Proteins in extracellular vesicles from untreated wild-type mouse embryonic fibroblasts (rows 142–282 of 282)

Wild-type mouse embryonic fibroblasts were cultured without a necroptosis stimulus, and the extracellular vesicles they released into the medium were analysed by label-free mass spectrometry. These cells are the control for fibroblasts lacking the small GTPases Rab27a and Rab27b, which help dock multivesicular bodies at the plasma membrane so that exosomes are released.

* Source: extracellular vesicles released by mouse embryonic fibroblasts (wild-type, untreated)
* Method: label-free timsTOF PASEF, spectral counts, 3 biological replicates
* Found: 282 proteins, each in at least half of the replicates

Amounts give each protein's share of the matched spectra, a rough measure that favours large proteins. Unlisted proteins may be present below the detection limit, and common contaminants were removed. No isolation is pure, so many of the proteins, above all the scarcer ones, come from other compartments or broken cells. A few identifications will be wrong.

{"rank": 142, "gene_name": "Cpn1", "name": "Carboxypeptidase N catalytic chain", "share (%)": 0.11, "known_location": "secreted and extracellular space"}
{"rank": 143, "gene_name": "Rps12", "name": "Small ribosomal subunit protein eS12", "share (%)": 0.11, "known_location": "nucleus and nucleolus"}
{"rank": 144, "gene_name": "Pls3", "name": "Plastin-3", "share (%)": 0.11, "known_location": "cytoplasm"}
{"rank": 145, "gene_name": "Psma3", "name": "Proteasome subunit alpha type-3", "share (%)": 0.11, "known_location": "cytoplasm and nucleus"}
{"rank": 146, "gene_name": "Gdi2", "name": "Rab GDP dissociation inhibitor beta", "share (%)": 0.11, "known_location": "cytoplasm and membrane"}
{"rank": 147, "gene_name": "Cat", "name": "Catalase", "share (%)": 0.11, "known_location": "peroxisome"}
{"rank": 148, "gene_name": "Aoc3", "name": "Amine oxidase [copper-containing] 3", "share (%)": 0.11, "known_location": "cell membrane"}
{"rank": 149, "gene_name": "Fth1", "name": "Ferritin heavy chain", "share (%)": 0.11, "known_location": "cytoplasm and cytoplasmic vesicle"}
{"rank": 150, "gene_name": "Igfbp7", "name": "Insulin-like growth factor-binding protein 7", "share (%)": 0.11, "known_location": "secreted"}
{"rank": 151, "gene_name": "Btf3", "name": "Transcription factor BTF3", "share (%)": 0.11, "known_location": "cytoplasm and nucleus"}
{"rank": 152, "gene_name": "Aldh9a1", "name": "4-trimethylaminobutyraldehyde dehydrogenase", "share (%)": 0.11, "known_location": "cytoplasm and cytosol"}
{"rank": 153, "gene_name": "Acta2", "name": "Actin, aortic smooth muscle", "share (%)": 0.11, "known_location": "cytoplasm and cytoskeleton"}
{"rank": 154, "gene_name": "Zyx", "name": "Zyxin", "share (%)": 0.11, "known_location": "cytoplasm and cytoskeleton"}
{"rank": 155, "gene_name": "Uba1", "name": "Ubiquitin-like modifier-activating enzyme 1", "share (%)": 0.11, "known_location": "cytoplasm and mitochondrion"}
{"rank": 156, "gene_name": "Dnajb11", "name": "DnaJ homolog subfamily B member 11", "share (%)": 0.1, "known_location": "endoplasmic reticulum"}
{"rank": 157, "gene_name": "Psap", "name": "Prosaposin", "share (%)": 0.1, "known_location": "secreted and lysosome"}
{"rank": 158, "gene_name": "Fmod", "name": "Fibromodulin", "share (%)": 0.1, "known_location": "secreted and extracellular space"}
{"rank": 159, "gene_name": "Glipr2", "name": "Golgi-associated plant pathogenesis-related protein 1", "share (%)": 0.099, "known_location": "Golgi"}
{"rank": 160, "gene_name": "S100a6", "name": "Protein S100-A6", "share (%)": 0.099, "known_location": "nucleus and cytoplasm"}
{"rank": 161, "gene_name": "Ldhb", "name": "L-lactate dehydrogenase B chain", "share (%)": 0.099, "known_location": "cytoplasm and mitochondrion"}
{"rank": 162, "gene_name": "Tuba4a", "name": "Tubulin alpha-4A chain", "share (%)": 0.098, "known_location": "cytoplasm and cytoskeleton"}
{"rank": 163, "gene_name": "Vdac1", "name": "Non-selective voltage-gated ion channel VDAC1", "share (%)": 0.097, "known_location": "mitochondrion and cell membrane"}
{"rank": 164, "gene_name": "Ldha", "name": "L-lactate dehydrogenase A chain", "share (%)": 0.097, "known_location": "cytoplasm"}
{"rank": 165, "gene_name": "F10", "name": "Coagulation factor X", "share (%)": 0.096, "known_location": "secreted"}
{"rank": 166, "gene_name": "Ran", "name": "GTP-binding nuclear protein Ran", "share (%)": 0.096, "known_location": "nucleus and cytoplasm"}
{"rank": 167, "gene_name": "Prdx1", "name": "Peroxiredoxin-1", "share (%)": 0.096, "known_location": "cytoplasm"}
{"rank": 168, "gene_name": "Igfbp2", "name": "Insulin-like growth factor-binding protein 2", "share (%)": 0.095, "known_location": "secreted"}
{"rank": 169, "gene_name": "Gnb1", "name": "Guanine nucleotide-binding protein G(I)/G(S)/G(T) subunit beta-1", "share (%)": 0.092, "known_location": ""}
{"rank": 170, "gene_name": "Alcam", "name": "CD166 antigen", "share (%)": 0.092, "known_location": "cell membrane and cell projection"}
{"rank": 171, "gene_name": "H1-3", "name": "Histone H1.3", "share (%)": 0.09, "known_location": "nucleus and chromosome"}
{"rank": 172, "gene_name": "Gpi", "name": "Glucose-6-phosphate isomerase", "share (%)": 0.09, "known_location": "cytoplasm and secreted"}
{"rank": 173, "gene_name": "Gna11", "name": "Guanine nucleotide-binding protein subunit alpha-11", "share (%)": 0.089, "known_location": "cell membrane and cytoplasm"}
{"rank": 174, "gene_name": "Slc3a2", "name": "Amino acid transporter heavy chain SLC3A2", "share (%)": 0.089, "known_location": "apical cell membrane and cell membrane"}
{"rank": 175, "gene_name": "Ehd1", "name": "EH domain-containing protein 1", "share (%)": 0.089, "known_location": "recycling endosome membrane and early endosome membrane"}
{"rank": 176, "gene_name": "Lin7c", "name": "Protein lin-7 homolog C", "share (%)": 0.087, "known_location": "cell membrane and basolateral cell membrane"}
{"rank": 177, "gene_name": "Ptma", "name": "Prothymosin alpha", "share (%)": 0.087, "known_location": "nucleus"}
{"rank": 178, "gene_name": "Rab7a", "name": "Ras-related protein Rab-7a", "share (%)": 0.087, "known_location": "cytoplasmic vesicle and phagosome membrane"}
{"rank": 179, "gene_name": "Atp5f1b", "name": "ATP synthase F(1) complex catalytic subunit beta, mitochondrial", "share (%)": 0.087, "known_location": "mitochondrion"}
{"rank": 180, "gene_name": "Septin2", "name": "Septin-2", "share (%)": 0.086, "known_location": "cytoplasm and cytoskeleton"}
{"rank": 181, "gene_name": "Nme2", "name": "Nucleoside diphosphate kinase B", "share (%)": 0.086, "known_location": "cytoplasm and cell projection"}
{"rank": 182, "gene_name": "Ptn", "name": "Pleiotrophin", "share (%)": 0.084, "known_location": "secreted"}
{"rank": 183, "gene_name": "Nucks1", "name": "Nuclear ubiquitous casein and cyclin-dependent kinase substrate 1", "share (%)": 0.084, "known_location": "nucleus and chromosome"}
{"rank": 184, "gene_name": "Aspn", "name": "Asporin", "share (%)": 0.083, "known_location": "secreted and extracellular space"}
{"rank": 185, "gene_name": "Nid2", "name": "Nidogen-2", "share (%)": 0.081, "known_location": "secreted and extracellular space"}
{"rank": 186, "gene_name": "Coro1c", "name": "Coronin-1C", "share (%)": 0.08, "known_location": "cell membrane and cell projection"}
{"rank": 187, "gene_name": "Hspa1b", "name": "Heat shock 70 kDa protein 1B", "share (%)": 0.08, "known_location": "cytoplasm and cytoskeleton"}
{"rank": 188, "gene_name": "Lap3", "name": "Cytosol aminopeptidase", "share (%)": 0.08, "known_location": "cytoplasm"}
{"rank": 189, "gene_name": "Vdac2", "name": "Non-selective voltage-gated ion channel VDAC2", "share (%)": 0.08, "known_location": "mitochondrion and membrane"}
{"rank": 190, "gene_name": "Eef1g", "name": "Elongation factor 1-gamma", "share (%)": 0.078, "known_location": ""}
{"rank": 191, "gene_name": "Tcp1", "name": "T-complex protein 1 subunit alpha", "share (%)": 0.078, "known_location": "cytoplasm and cytosol"}
{"rank": 192, "gene_name": "Tpm4", "name": "Tropomyosin alpha-4 chain", "share (%)": 0.078, "known_location": "cytoplasm and cytoskeleton"}
{"rank": 193, "gene_name": "Psma2", "name": "Proteasome subunit alpha type-2", "share (%)": 0.078, "known_location": "cytoplasm and nucleus"}
{"rank": 194, "gene_name": "Pfn1", "name": "Profilin-1", "share (%)": 0.078, "known_location": "cytoplasm and cytoskeleton"}
{"rank": 195, "gene_name": "Clic1", "name": "Chloride intracellular channel protein 1", "share (%)": 0.078, "known_location": "nucleus and cytoplasm"}
{"rank": 196, "gene_name": "Hexb", "name": "Beta-hexosaminidase subunit beta", "share (%)": 0.077, "known_location": "lysosome and cytoplasmic vesicle"}
{"rank": 197, "gene_name": "Flnc", "name": "Filamin-C", "share (%)": 0.077, "known_location": "cytoplasm and membrane"}
{"rank": 198, "gene_name": "Ndnf", "name": "Protein NDNF", "share (%)": 0.077, "known_location": "secreted"}
{"rank": 199, "gene_name": "Rpl8", "name": "Large ribosomal subunit protein uL2", "share (%)": 0.077, "known_location": "cytoplasm"}
{"rank": 200, "gene_name": "Lgals1", "name": "Galectin-1", "share (%)": 0.075, "known_location": "secreted and extracellular space"}
{"rank": 201, "gene_name": "Rac1", "name": "Ras-related C3 botulinum toxin substrate 1", "share (%)": 0.074, "known_location": "cell membrane and melanosome"}
{"rank": 202, "gene_name": "Rdx", "name": "Radixin", "share (%)": 0.074, "known_location": "cell membrane and cytoplasm"}
{"rank": 203, "gene_name": "Rpl7", "name": "Large ribosomal subunit protein uL30", "share (%)": 0.074, "known_location": "cytoplasm"}
{"rank": 204, "gene_name": "Epb41l2", "name": "Band 4.1-like protein 2", "share (%)": 0.074, "known_location": "cytoplasm and cytoskeleton"}
{"rank": 205, "gene_name": "Cars1", "name": "Cysteine--tRNA ligase, cytoplasmic", "share (%)": 0.074, "known_location": "cytoplasm"}
{"rank": 206, "gene_name": "Hpd", "name": "4-hydroxyphenylpyruvate dioxygenase", "share (%)": 0.073, "known_location": "cytoplasm and endoplasmic reticulum"}
{"rank": 207, "gene_name": "Slc25a3", "name": "Solute carrier family 25 member 3", "share (%)": 0.071, "known_location": "mitochondrion"}
{"rank": 208, "gene_name": "Rack1", "name": "Small ribosomal subunit protein RACK1", "share (%)": 0.071, "known_location": "cell membrane and cytoplasm"}
{"rank": 209, "gene_name": "Adk", "name": "Adenosine kinase", "share (%)": 0.068, "known_location": "nucleus and cytoplasm"}
{"rank": 210, "gene_name": "Atp6v1g1", "name": "V-type proton ATPase subunit G 1", "share (%)": 0.068, "known_location": "apical cell membrane"}
{"rank": 211, "gene_name": "H3-5", "name": "Histone H3.3C", "share (%)": 0.068, "known_location": "nucleus and chromosome"}
{"rank": 212, "gene_name": "Angptl2", "name": "Angiopoietin-related protein 2", "share (%)": 0.068, "known_location": "secreted"}
{"rank": 213, "gene_name": "Ctsl", "name": "Procathepsin L", "share (%)": 0.068, "known_location": "lysosome and apical cell membrane"}
{"rank": 214, "gene_name": "Nrp1", "name": "Neuropilin-1", "share (%)": 0.065, "known_location": "mitochondrion and cell membrane"}
{"rank": 215, "gene_name": "Rpsa", "name": "Small ribosomal subunit protein uS2", "share (%)": 0.065, "known_location": "cell membrane and cytoplasm"}
{"rank": 216, "gene_name": "Psat1", "name": "Phosphoserine aminotransferase", "share (%)": 0.059, "known_location": ""}
{"rank": 217, "gene_name": "Pygl", "name": "Glycogen phosphorylase, liver form", "share (%)": 0.059, "known_location": "cytoplasm and cytosol"}
{"rank": 218, "gene_name": "Tubb4a", "name": "Tubulin beta-4A chain", "share (%)": 0.059, "known_location": "cytoplasm and cytoskeleton"}
{"rank": 219, "gene_name": "Man1a2", "name": "Mannosyl-oligosaccharide 1,2-alpha-mannosidase IB", "share (%)": 0.059, "known_location": "Golgi"}
{"rank": 220, "gene_name": "Myl12b", "name": "Myosin regulatory light chain 12B", "share (%)": 0.059, "known_location": ""}
{"rank": 221, "gene_name": "Idh1", "name": "Isocitrate dehydrogenase [NADP] cytoplasmic", "share (%)": 0.059, "known_location": "cytoplasm and cytosol"}
{"rank": 222, "gene_name": "Capza1", "name": "F-actin-capping protein subunit alpha-1", "share (%)": 0.059, "known_location": "cytoplasm and cytoskeleton"}
{"rank": 223, "gene_name": "Gng12", "name": "Guanine nucleotide-binding protein G(I)/G(S)/G(O) subunit gamma-12", "share (%)": 0.059, "known_location": "cell membrane"}
{"rank": 224, "gene_name": "Psmd7", "name": "26S proteasome non-ATPase regulatory subunit 7", "share (%)": 0.059, "known_location": ""}
{"rank": 225, "gene_name": "Akr1a1", "name": "Aldo-keto reductase family 1 member A1", "share (%)": 0.059, "known_location": "cytoplasm and cytosol"}
{"rank": 226, "gene_name": "Isyna1", "name": "Inositol-3-phosphate synthase 1", "share (%)": 0.059, "known_location": "cytoplasm"}
{"rank": 227, "gene_name": "Mvp", "name": "Major vault protein", "share (%)": 0.058, "known_location": "cytoplasm and nucleus"}
{"rank": 228, "gene_name": "Cemip", "name": "Cell migration-inducing and hyaluronan-binding protein", "share (%)": 0.058, "known_location": "nucleus and cytoplasm"}
{"rank": 229, "gene_name": "Tinagl1", "name": "Tubulointerstitial nephritis antigen-like", "share (%)": 0.058, "known_location": "secreted"}
{"rank": 230, "gene_name": "Rhoa", "name": "Transforming protein RhoA", "share (%)": 0.056, "known_location": "cell membrane and cytoplasm"}
{"rank": 231, "gene_name": "Rpl3", "name": "Large ribosomal subunit protein uL3", "share (%)": 0.056, "known_location": "nucleus and nucleolus"}
{"rank": 232, "gene_name": "Bmp1", "name": "Bone morphogenetic protein 1", "share (%)": 0.056, "known_location": "Golgi and secreted"}
{"rank": 233, "gene_name": "Rpl15", "name": "Large ribosomal subunit protein eL15", "share (%)": 0.056, "known_location": "cytoplasm"}
{"rank": 234, "gene_name": "Rpl19", "name": "Large ribosomal subunit protein eL19", "share (%)": 0.056, "known_location": "cytoplasm"}
{"rank": 235, "gene_name": "Ap2b1", "name": "AP-2 complex subunit beta", "share (%)": 0.056, "known_location": "cell membrane and membrane"}
{"rank": 236, "gene_name": "Rpl7a", "name": "Large ribosomal subunit protein eL8", "share (%)": 0.056, "known_location": "cytoplasm"}
{"rank": 237, "gene_name": "Timp1", "name": "Metalloproteinase inhibitor 1", "share (%)": 0.052, "known_location": "secreted"}
{"rank": 238, "gene_name": "Fat3", "name": "Protocadherin Fat 3", "share (%)": 0.052, "known_location": "membrane"}
{"rank": 239, "gene_name": "Fap", "name": "Prolyl endopeptidase FAP", "share (%)": 0.052, "known_location": "cell surface and cell membrane"}
{"rank": 240, "gene_name": "Abcf2", "name": "ATP-binding cassette sub-family F member 2", "share (%)": 0.052, "known_location": ""}
{"rank": 241, "gene_name": "Cct5", "name": "T-complex protein 1 subunit epsilon", "share (%)": 0.052, "known_location": "cytoplasm and cytoskeleton"}
{"rank": 242, "gene_name": "Ube2v1", "name": "Ubiquitin-conjugating enzyme E2 variant 1", "share (%)": 0.05, "known_location": "nucleus"}
{"rank": 243, "gene_name": "Rpl17", "name": "Large ribosomal subunit protein uL22", "share (%)": 0.05, "known_location": "cytoplasm"}
{"rank": 244, "gene_name": "Srsf1", "name": "Serine/arginine-rich splicing factor 1", "share (%)": 0.05, "known_location": "cytoplasm and nucleus"}
{"rank": 245, "gene_name": "Akr1b1", "name": "Aldo-keto reductase family 1 member B1", "share (%)": 0.05, "known_location": "cytoplasm"}
{"rank": 246, "gene_name": "Ezr", "name": "Ezrin", "share (%)": 0.05, "known_location": "apical cell membrane and cell projection"}
{"rank": 247, "gene_name": "Pros1", "name": "Vitamin K-dependent protein S", "share (%)": 0.05, "known_location": "secreted"}
{"rank": 248, "gene_name": "Egfr", "name": "Epidermal growth factor receptor", "share (%)": 0.05, "known_location": "cell membrane and endoplasmic reticulum"}
{"rank": 249, "gene_name": "Rpl23a", "name": "Large ribosomal subunit protein uL23", "share (%)": 0.05, "known_location": "cytoplasm and nucleus"}
{"rank": 250, "gene_name": "Rpl14", "name": "Large ribosomal subunit protein eL14", "share (%)": 0.05, "known_location": "cytoplasm"}
{"rank": 251, "gene_name": "Prdx6", "name": "Peroxiredoxin-6", "share (%)": 0.05, "known_location": "cytoplasm and lysosome"}
{"rank": 252, "gene_name": "Csrp1", "name": "Cysteine and glycine-rich protein 1", "share (%)": 0.05, "known_location": "nucleus"}
{"rank": 253, "gene_name": "Cand1", "name": "Cullin-associated NEDD8-dissociated protein 1", "share (%)": 0.05, "known_location": "cytoplasm and nucleus"}
{"rank": 254, "gene_name": "Ctnna1", "name": "Catenin alpha-1", "share (%)": 0.049, "known_location": "cytoplasm and cytoskeleton"}
{"rank": 255, "gene_name": "Pxdn", "name": "Peroxidasin homolog", "share (%)": 0.049, "known_location": "secreted and extracellular space"}
{"rank": 256, "gene_name": "Mug1", "name": "Murinoglobulin-1", "share (%)": 0.049, "known_location": "secreted"}
{"rank": 257, "gene_name": "Slc25a5", "name": "ADP/ATP translocase 2", "share (%)": 0.047, "known_location": "mitochondrion and membrane"}
{"rank": 258, "gene_name": "Tagln2", "name": "Transgelin-2", "share (%)": 0.047, "known_location": ""}
{"rank": 259, "gene_name": "Sfrp1", "name": "Secreted frizzled-related protein 1", "share (%)": 0.046, "known_location": "secreted"}
{"rank": 260, "gene_name": "Ap2m1", "name": "AP-2 complex subunit mu", "share (%)": 0.046, "known_location": "cell membrane and membrane"}
{"rank": 261, "gene_name": "Rps3a", "name": "Small ribosomal subunit protein eS1", "share (%)": 0.04, "known_location": "cytoplasm and nucleus"}
{"rank": 262, "gene_name": "Ptk7", "name": "Inactive tyrosine-protein kinase 7", "share (%)": 0.04, "known_location": "membrane and cell junction"}
{"rank": 263, "gene_name": "Myl9", "name": "Myosin regulatory light polypeptide 9", "share (%)": 0.04, "known_location": "cytoplasm and cytoskeleton"}
{"rank": 264, "gene_name": "Arpc1b", "name": "Actin-related protein 2/3 complex subunit 1B", "share (%)": 0.04, "known_location": "cytoplasm and cytoskeleton"}
{"rank": 265, "gene_name": "Dlg1", "name": "Disks large homolog 1", "share (%)": 0.04, "known_location": "cell membrane and basolateral cell membrane"}
{"rank": 266, "gene_name": "Psmb6", "name": "Proteasome subunit beta type-6", "share (%)": 0.04, "known_location": "cytoplasm and nucleus"}
{"rank": 267, "gene_name": "Mmp2", "name": "72 kDa type IV collagenase", "share (%)": 0.04, "known_location": "secreted and extracellular space"}
{"rank": 268, "gene_name": "Neo1", "name": "Neogenin", "share (%)": 0.04, "known_location": "cell membrane"}
{"rank": 269, "gene_name": "Dpysl2", "name": "Dihydropyrimidinase-related protein 2", "share (%)": 0.04, "known_location": "cytoplasm and cytosol"}
{"rank": 270, "gene_name": "Aldh1l1", "name": "Cytosolic 10-formyltetrahydrofolate dehydrogenase", "share (%)": 0.04, "known_location": "cytoplasm and cytosol"}
{"rank": 271, "gene_name": "Mdh2", "name": "Malate dehydrogenase, mitochondrial", "share (%)": 0.037, "known_location": "mitochondrion"}
{"rank": 272, "gene_name": "Smoc2", "name": "SPARC-related modular calcium-binding protein 2", "share (%)": 0.037, "known_location": "secreted and extracellular space"}
{"rank": 273, "gene_name": "Ccn2", "name": "CCN family member 2", "share (%)": 0.037, "known_location": "secreted and extracellular space"}
{"rank": 274, "gene_name": "Rab1a", "name": "Ras-related protein Rab-1A", "share (%)": 0.037, "known_location": "Golgi and endoplasmic reticulum"}
{"rank": 275, "gene_name": "Ass1", "name": "Argininosuccinate synthase", "share (%)": 0.037, "known_location": "cytoplasm and cytosol"}
{"rank": 276, "gene_name": "Man2b1", "name": "Lysosomal alpha-mannosidase", "share (%)": 0.037, "known_location": "lysosome"}
{"rank": 277, "gene_name": "Cavin2", "name": "Caveolae-associated protein 2", "share (%)": 0.037, "known_location": "cytoplasm and cytosol"}
{"rank": 278, "gene_name": "Cct3", "name": "T-complex protein 1 subunit gamma", "share (%)": 0.037, "known_location": "cytoplasm"}
{"rank": 279, "gene_name": "Psmb5", "name": "Proteasome subunit beta type-5", "share (%)": 0.037, "known_location": "cytoplasm and nucleus"}
{"rank": 280, "gene_name": "S100a10", "name": "Protein S100-A10", "share (%)": 0.037, "known_location": ""}
{"rank": 281, "gene_name": "Atp6v1e1", "name": "V-type proton ATPase subunit E 1", "share (%)": 0.037, "known_location": "apical cell membrane and cytoplasmic vesicle"}
{"rank": 282, "gene_name": "Col4a2", "name": "Collagen alpha-2(IV) chain", "share (%)": 0.037, "known_location": "secreted and extracellular space"}